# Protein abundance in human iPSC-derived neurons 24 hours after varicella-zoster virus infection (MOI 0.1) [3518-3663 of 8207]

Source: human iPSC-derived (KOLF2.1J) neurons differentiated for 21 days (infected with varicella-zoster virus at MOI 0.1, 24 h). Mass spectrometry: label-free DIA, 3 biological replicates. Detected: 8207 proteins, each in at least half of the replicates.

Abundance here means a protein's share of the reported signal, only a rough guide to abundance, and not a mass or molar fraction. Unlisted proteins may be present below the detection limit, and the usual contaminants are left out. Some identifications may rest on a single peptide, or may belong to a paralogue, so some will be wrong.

| rank | symbol | accession | protein | matched species | amount (ppm) |
| --- | --- | --- | --- | --- | --- |
| 3518 | MRPS18A | Q9NVS2 | Large ribosomal subunit protein mL66 | Homo sapiens | 20 |
| 3519 | LNPEP | Q9UIQ6 | Leucyl-cystinyl aminopeptidase | Homo sapiens | 20 |
| 3520 | PNPLA6 | Q8IY17 | Patatin-like phospholipase domain-containing protein 6 | Homo sapiens | 20 |
| 3521 | SCO1 | O75880 | Protein SCO1 homolog, mitochondrial | Homo sapiens | 20 |
| 3522 | SOS2/SOS1 | Q07890 | Son of sevenless homolog 2 | Homo sapiens | 20 |
| 3523 | TPRG1L | Q5T0D9 | Tumor protein p63-regulated gene 1-like protein | Homo sapiens | 20 |
| 3524 | ZZEF1 | O43149 | Zinc finger ZZ-type and EF-hand domain-containing protein 1 | Homo sapiens | 20 |
| 3525 | ARIH1 | Q9Y4X5 | E3 ubiquitin-protein ligase ARIH1 | Homo sapiens | 20 |
| 3526 | VTI1A | Q96AJ9 | Vesicle transport through interaction with t-SNAREs homolog 1A | Homo sapiens | 20 |
| 3527 | RABGAP1L | B7ZAP0 | Rab GTPase-activating protein 1-like, isoform 10 | Homo sapiens | 20 |
| 3528 | VPS41 | P49754 | Vacuolar protein sorting-associated protein 41 homolog | Homo sapiens | 20 |
| 3529 | RBBP7 | Q16576 | Histone-binding protein RBBP7 | Homo sapiens | 20 |
| 3530 | EML6 | Q6ZMW3 | Echinoderm microtubule-associated protein-like 6 | Homo sapiens | 20 |
| 3531 | TMTC4 | Q5T4D3 | Protein O-mannosyl-transferase TMTC4 | Homo sapiens | 20 |
| 3532 | MCCC1 | Q96RQ3 | Methylcrotonoyl-CoA carboxylase subunit alpha, mitochondrial | Homo sapiens | 20 |
| 3533 | CLIP1 | P30622 | CAP-Gly domain-containing linker protein 1 | Homo sapiens | 20 |
| 3534 | SLC25A36 | Q96CQ1 | Solute carrier family 25 member 36 | Homo sapiens | 20 |
| 3535 | PTGFRN | Q9P2B2 | Prostaglandin F2 receptor negative regulator | Homo sapiens | 20 |
| 3536 | TRUB1 | Q8WWH5 | Pseudouridylate synthase TRUB1 | Homo sapiens | 19 |
| 3537 | ASH2L | Q9UBL3 | Set1/Ash2 histone methyltransferase complex subunit ASH2 | Homo sapiens | 19 |
| 3538 | MRPL10 | Q7Z7H8 | Large ribosomal subunit protein uL10m | Homo sapiens | 19 |
| 3539 | PAK4 | O96013 | Serine/threonine-protein kinase PAK 4 | Homo sapiens | 19 |
| 3540 | LMTK3 | Q96Q04 | Serine/threonine-protein kinase LMTK3 | Homo sapiens | 19 |
| 3541 | GTPBP3 | Q969Y2 | 5-taurinomethyluridine-[tRNA] synthase subunit GTPB3, mitochondrial | Homo sapiens | 19 |
| 3542 | TAGLN2 | P37802 | Transgelin-2 | Homo sapiens | 19 |
| 3543 | ASCC3 | Q8N3C0 | Activating signal cointegrator 1 complex subunit 3 | Homo sapiens | 19 |
| 3544 | CLDND1 | Q9NY35 | Claudin domain-containing protein 1 | Homo sapiens | 19 |
| 3545 | MRE11 | P49959 | Double-strand break repair protein MRE11 | Homo sapiens | 19 |
| 3546 | LEMD2 | Q8NC56 | LEM domain-containing protein 2 | Homo sapiens | 19 |
| 3547 | PCDH10 | Q9P2E7 | Protocadherin-10 | Homo sapiens | 19 |
| 3548 | ARFGEF2 | Q9Y6D5 | Brefeldin A-inhibited guanine nucleotide-exchange protein 2 | Homo sapiens | 19 |
| 3549 | BRD4 | O60885 | Bromodomain-containing protein 4 | Homo sapiens | 19 |
| 3550 | ARPC1B | O15143 | Actin-related protein 2/3 complex subunit 1B | Homo sapiens | 19 |
| 3551 | CCDC43 | Q96MW1 | Coiled-coil domain-containing protein 43 | Homo sapiens | 19 |
| 3552 | IPO13 | O94829 | Importin-13 | Homo sapiens | 19 |
| 3553 | MTIF2 | P46199 | Translation initiation factor IF-2, mitochondrial | Homo sapiens | 19 |
| 3554 | C2orf69 | Q8N8R5 | Mitochondrial protein C2orf69 | Homo sapiens | 19 |
| 3555 | CETN2 | P41208 | Centrin-2 | Homo sapiens | 19 |
| 3556 | SREK1 | Q8WXA9 | Splicing regulatory glutamine/lysine-rich protein 1 | Homo sapiens | 19 |
| 3557 | SHC3 | Q92529 | SHC-transforming protein 3 | Homo sapiens | 19 |
| 3558 | SPTLC1 | O15269 | Serine palmitoyltransferase 1 | Homo sapiens | 19 |
| 3559 | CAND2 | O75155 | Cullin-associated NEDD8-dissociated protein 2 | Homo sapiens | 19 |
| 3560 | CDKN2AIP | Q9NXV6 | CDKN2A-interacting protein | Homo sapiens | 19 |
| 3561 | ZMYND8 | Q9ULU4 | MYND-type zinc finger-containing chromatin reader ZMYND8 | Homo sapiens | 19 |
| 3562 | RBSN | Q9H1K0 | Rabenosyn-5 | Homo sapiens | 19 |
| 3563 | AGPAT5 | Q9NUQ2 | 1-acyl-sn-glycerol-3-phosphate acyltransferase epsilon | Homo sapiens | 19 |
| 3564 | PTGR3 | Q8N4Q0 | Prostaglandin reductase 3 | Homo sapiens | 19 |
| 3565 | PMM2 | O15305 | Phosphomannomutase 2 | Homo sapiens | 19 |
| 3566 | ABHD6 | Q9BV23 | Monoacylglycerol lipase ABHD6 | Homo sapiens | 19 |
| 3567 | FOXRED1 | Q96CU9 | FAD-dependent oxidoreductase domain-containing protein 1 | Homo sapiens | 19 |
| 3568 | UFSP2 | Q9NUQ7 | Ufm1-specific protease 2 | Homo sapiens | 19 |
| 3569 | MIEN1 | Q9BRT3 | Migration and invasion enhancer 1 | Homo sapiens | 19 |
| 3570 | SMARCD3 | Q6STE5 | SWI/SNF-related matrix-associated actin-dependent regulator of chromatin subfamily D member 3 | Homo sapiens | 19 |
| 3571 | NUP50 | Q9UKX7 | Nuclear pore complex protein Nup50 | Homo sapiens | 19 |
| 3572 | TBC1D7 | Q9P0N9 | TBC1 domain family member 7 | Homo sapiens | 19 |
| 3573 | ZFPL1 | O95159 | Zinc finger protein-like 1 | Homo sapiens | 19 |
| 3574 | HECTD1 | Q9ULT8 | E3 ubiquitin-protein ligase HECTD1 | Homo sapiens | 19 |
| 3575 | MPC1 | Q9Y5U8 | Mitochondrial pyruvate carrier 1 | Homo sapiens | 19 |
| 3576 | BYSL | Q13895 | Bystin | Homo sapiens | 19 |
| 3577 | COMMD4 | Q9H0A8 | COMM domain-containing protein 4 | Homo sapiens | 19 |
| 3578 | PLCB3 | Q01970 | 1-phosphatidylinositol 4,5-bisphosphate phosphodiesterase beta-3 | Homo sapiens | 19 |
| 3579 | NIPSNAP3B/NIPSNAP3A | Q9BS92 | Protein NipSnap homolog 3B | Homo sapiens | 19 |
| 3580 | BDNF | P23560 | Neurotrophic factor BDNF precursor form | Homo sapiens | 19 |
| 3581 | VEZT | Q9HBM0 | Vezatin | Homo sapiens | 19 |
| 3582 | MFN1 | Q8IWA4 | Mitofusin-1 | Homo sapiens | 19 |
| 3583 | CDK11B/CDK11A | P21127 | Cyclin-dependent kinase 11B | Homo sapiens | 19 |
| 3584 | GM2A | P17900 | Ganglioside GM2 activator | Homo sapiens | 19 |
| 3585 | RBM6 | P78332 | RNA-binding protein 6 | Homo sapiens | 19 |
| 3586 | DCP1A | Q9NPI6 | mRNA-decapping enzyme 1A | Homo sapiens | 19 |
| 3587 | ABCD3 | P28288 | ATP-binding cassette sub-family D member 3 | Homo sapiens | 19 |
| 3588 | NHEJ1 | Q9H9Q4 | Non-homologous end-joining factor 1 | Homo sapiens | 19 |
| 3589 | ZW10 | O43264 | Centromere/kinetochore protein zw10 homolog | Homo sapiens | 19 |
| 3590 | SCLY | Q96I15 | Selenocysteine lyase | Homo sapiens | 19 |
| 3591 | UQCRB | P14927 | Cytochrome b-c1 complex subunit 7 | Homo sapiens | 19 |
| 3592 | FRMD4A | Q9P2Q2 | FERM domain-containing protein 4A | Homo sapiens | 19 |
| 3593 | PHIP/BRWD1 | Q8WWQ0 | PH-interacting protein | Homo sapiens | 19 |
| 3594 | GLA | P06280 | Alpha-galactosidase A | Homo sapiens | 19 |
| 3595 | TSNAX | Q99598 | Translin-associated protein X | Homo sapiens | 19 |
| 3596 | LETMD1 | Q6P1Q0 | LETM1 domain-containing protein 1 | Homo sapiens | 19 |
| 3597 | MRPS21 | P82921 | Small ribosomal subunit protein bS21m | Homo sapiens | 19 |
| 3598 | GOSR2 | O14653 | Golgi SNAP receptor complex member 2 | Homo sapiens | 19 |
| 3599 | NUFIP2 | Q7Z417 | FMR1-interacting protein NUFIP2 | Homo sapiens | 19 |
| 3600 | PFDN5 | Q99471 | Prefoldin subunit 5 | Homo sapiens | 19 |
| 3601 | RPRD2 | Q5VT52 | Regulation of nuclear pre-mRNA domain-containing protein 2 | Homo sapiens | 19 |
| 3602 | CDK16 | Q00536 | Cyclin-dependent kinase 16 | Homo sapiens | 19 |
| 3603 | VAV2 | P52735 | Guanine nucleotide exchange factor VAV2 | Homo sapiens | 19 |
| 3604 | MARS2 | Q96GW9 | Methionine--tRNA ligase, mitochondrial | Homo sapiens | 19 |
| 3605 | PSME1 | Q06323 | Proteasome activator complex subunit 1 | Homo sapiens | 19 |
| 3606 | MRPL48 | Q96GC5 | Large ribosomal subunit protein mL48 | Homo sapiens | 19 |
| 3607 | CHERP | Q8IWX8 | Calcium homeostasis endoplasmic reticulum protein | Homo sapiens | 19 |
| 3608 | LGALS8 | O00214 | Galectin-8 | Homo sapiens | 19 |
| 3609 | ADSS1 | Q8N142 | Adenylosuccinate synthetase isozyme 1 | Homo sapiens | 19 |
| 3610 | SDK2 | Q58EX2 | Protein sidekick-2 | Homo sapiens | 19 |
| 3611 | JPT2 | Q9H910 | Jupiter microtubule associated homolog 2 | Homo sapiens | 19 |
| 3612 | PAAF1 | Q9BRP4 | Proteasomal ATPase-associated factor 1 | Homo sapiens | 19 |
| 3613 | RFT1 | Q96AA3 | Man(5)GlcNAc(2)-PP-dolichol translocation protein RFT1 | Homo sapiens | 19 |
| 3614 | SRRM1 | Q8IYB3 | Serine/arginine repetitive matrix protein 1 | Homo sapiens | 19 |
| 3615 | WDR11 | Q9BZH6 | WD repeat-containing protein 11 | Homo sapiens | 19 |
| 3616 | RRS1 | Q15050 | Ribosome biogenesis regulatory protein homolog | Homo sapiens | 19 |
| 3617 | OTULIN | Q96BN8 | Ubiquitin thioesterase otulin | Homo sapiens | 19 |
| 3618 | TIMM22 | Q9Y584 | Mitochondrial import inner membrane translocase subunit Tim22 | Homo sapiens | 19 |
| 3619 | CHURC1 | Q8WUH1 | Protein Churchill | Homo sapiens | 19 |
| 3620 | CACNA1E | Q15878 | Voltage-dependent R-type calcium channel subunit alpha-1E | Homo sapiens | 19 |
| 3621 | CTR9 | Q6PD62 | RNA polymerase-associated protein CTR9 homolog | Homo sapiens | 19 |
| 3622 | VPS35L | Q7Z3J2 | VPS35 endosomal protein-sorting factor-like | Homo sapiens | 19 |
| 3623 | ANAPC7 | Q9UJX3 | Anaphase-promoting complex subunit 7 | Homo sapiens | 19 |
| 3624 | LPCAT3 | Q6P1A2 | Lysophospholipid acyltransferase 5 | Homo sapiens | 19 |
| 3625 | HK2 | P52789 | Hexokinase-2 | Homo sapiens | 19 |
| 3626 | NCBP3 | Q53F19 | Nuclear cap-binding protein subunit 3 | Homo sapiens | 19 |
| 3627 | PUS1 | Q9Y606 | Pseudouridylate synthase 1 homolog | Homo sapiens | 19 |
| 3628 | PGM2 | Q96G03 | Phosphopentomutase | Homo sapiens | 18 |
| 3629 | CPSF2 | Q9P2I0 | Cleavage and polyadenylation specificity factor subunit 2 | Homo sapiens | 18 |
| 3630 | KYAT1 | Q16773 | Kynurenine--oxoglutarate transaminase 1 | Homo sapiens | 18 |
| 3631 | CEND1 | Q8N111 | Cell cycle exit and neuronal differentiation protein 1 | Homo sapiens | 18 |
| 3632 | OSBPL1A | Q9BXW6 | Oxysterol-binding protein-related protein 1 | Homo sapiens | 18 |
| 3633 | SMPD4 | Q9NXE4 | Sphingomyelin phosphodiesterase 4 | Homo sapiens | 18 |
| 3634 | PTRH2 | Q9Y3E5 | Peptidyl-tRNA hydrolase 2, mitochondrial | Homo sapiens | 18 |
| 3635 | TMEM184C | Q9NVA4 | Transmembrane protein 184C | Homo sapiens | 18 |
| 3636 | RBM22 | Q9NW64 | Pre-mRNA-splicing factor RBM22 | Homo sapiens | 18 |
| 3637 | CHD8 | Q9HCK8 | Chromodomain-helicase-DNA-binding protein 8 | Homo sapiens | 18 |
| 3638 | PIK3C3 | Q8NEB9 | Phosphatidylinositol 3-kinase catalytic subunit type 3 | Homo sapiens | 18 |
| 3639 | CDC73 | Q6P1J9 | Parafibromin | Homo sapiens | 18 |
| 3640 | COMMD5 | Q9GZQ3 | COMM domain-containing protein 5 | Homo sapiens | 18 |
| 3641 | LACTB | P83111 | Serine beta-lactamase-like protein LACTB, mitochondrial | Homo sapiens | 18 |
| 3642 | CTSA | P10619 | Lysosomal protective protein | Homo sapiens | 18 |
| 3643 | SUPT6H | Q7KZ85 | Transcription elongation factor SPT6 | Homo sapiens | 18 |
| 3644 | MYD88 | Q99836 | Myeloid differentiation primary response protein MyD88 | Homo sapiens | 18 |
| 3645 | DNAJB4 | Q9UDY4 | DnaJ homolog subfamily B member 4 | Homo sapiens | 18 |
| 3646 | NFU1 | Q9UMS0 | NFU1 iron-sulfur cluster scaffold homolog, mitochondrial | Homo sapiens | 18 |
| 3647 | DDB2 | Q92466 | DNA damage-binding protein 2 | Homo sapiens | 18 |
| 3648 | FKBP7 | Q9Y680 | Peptidyl-prolyl cis-trans isomerase FKBP7 | Homo sapiens | 18 |
| 3649 | EFNB2 | P52799 | Ephrin-B2 | Homo sapiens | 18 |
| 3650 | TRPV2 | Q9Y5S1 | Transient receptor potential cation channel subfamily V member 2 | Homo sapiens | 18 |
| 3651 | PCLO | Q9Y6V0 | Protein piccolo | Homo sapiens | 18 |
| 3652 | GPR89A/GPR89B | B7ZAQ6 | Golgi pH regulator A | Homo sapiens | 18 |
| 3653 | STAMBP | O95630 | STAM-binding protein | Homo sapiens | 18 |
| 3654 | UQCRH | P07919 | Cytochrome b-c1 complex subunit 6, mitochondrial | Homo sapiens | 18 |
| 3655 | TRAPPC11 | Q7Z392 | Trafficking protein particle complex subunit 11 | Homo sapiens | 18 |
| 3656 | SMPD3 | Q9NY59 | Sphingomyelin phosphodiesterase 3 | Homo sapiens | 18 |
| 3657 | GTF3C5 | Q9Y5Q8 | General transcription factor 3C polypeptide 5 | Homo sapiens | 18 |
| 3658 | gH | P09260 | Envelope glycoprotein H | Varicella-zoster virus | 18 |
| 3659 | USP4 | Q13107 | Ubiquitin carboxyl-terminal hydrolase 4 | Homo sapiens | 18 |
| 3660 | TLCD3B | Q71RH2 | Ceramide synthase | Homo sapiens | 18 |
| 3661 | NT5C3B | Q969T7 | 7-methylguanosine phosphate-specific 5'-nucleotidase | Homo sapiens | 18 |
| 3662 | ALDH16A1 | Q8IZ83 | Aldehyde dehydrogenase family 16 member A1 | Homo sapiens | 18 |
| 3663 | DNMT3A | Q9Y6K1 | DNA (cytosine-5)-methyltransferase 3A | Homo sapiens | 18 |